**Human plasma metabolites after 71 hours of high-dose glucagon infusion versus pre-infusion baseline, HILIC negative mode**

Inpatient healthy adults with overweight or obesity received glucagon intravenously at 25 ng/kg/min for 72 hours, with a ramp over the first 4 hours. Fasted plasma from near the end of the infusion was compared with fasted plasma taken half an hour before it started. Glucagon signals to the liver to release glucose, make new glucose from amino acids, oxidise fatty acids and produce ketone bodies.

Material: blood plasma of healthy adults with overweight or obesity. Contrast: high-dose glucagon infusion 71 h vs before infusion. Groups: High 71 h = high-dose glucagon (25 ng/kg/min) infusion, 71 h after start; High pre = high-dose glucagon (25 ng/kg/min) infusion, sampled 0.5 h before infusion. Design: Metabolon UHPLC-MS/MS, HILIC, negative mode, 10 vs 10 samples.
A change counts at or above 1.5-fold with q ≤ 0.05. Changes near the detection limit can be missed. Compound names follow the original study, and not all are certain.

Of 106 compounds compared, 11 were higher and 13 lower in “High 71 h” than in “High pre”.

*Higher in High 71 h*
compound,fold change,same direction in
3-Hydroxybutyric acid,8.4×,10/10
Homocitrulline,2.4×,10/10
N-Formylanthranilic acid,2.1×,10/10
N-Acetylglycine,1.9×,10/10
Mannose,1.8×,10/10
2-Oxobutyric acid,1.8×,10/10
2-Hydroxybutyric acid or 2-Hydroxyisobutyric acid,1.8×,10/10
N-Acetyl-beta-alanine,1.7×,10/10
Fructose,1.7×,9/10
Phenylpyruvic acid,1.7×,9/10
Mannonic acid (tentative),1.5×,8/10

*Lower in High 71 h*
compound,fold change,same direction in
S-Methylcysteine,6.3×,10/10
Glycerophosphoglycerol,5.6×,10/10
p-Cresol glucuronide (tentative),4.4×,9/10
"2,3-Dihydroxybutyric acid",3.8×,10/10
N-delta-Acetylornithine,3.7×,10/10
N-Acetylglutamine,2.4×,10/10
"2,3-Dihydroxyisovaleric acid",2.3×,10/10
Gentisic acid,2.3×,10/10
Guanidoacetic acid,2×,10/10
Pentonic acid (tentative),1.7×,10/10
N-Acetylhistidine,1.6×,9/10
Quinic acid,1.6×,8/10
N6-Acetyllysine,1.5×,10/10

3-Hydroxybutyrate rose more than eightfold, reflecting strong stimulation of hepatic ketogenesis. 2-Oxobutyrate and 2-hydroxybutyrate, which come from threonine and methionine breakdown, also increased. Guanidinoacetate and several acetylated amino acids, such as N-acetylglutamine and N6-acetyllysine, fell, consistent with accelerated amino acid catabolism.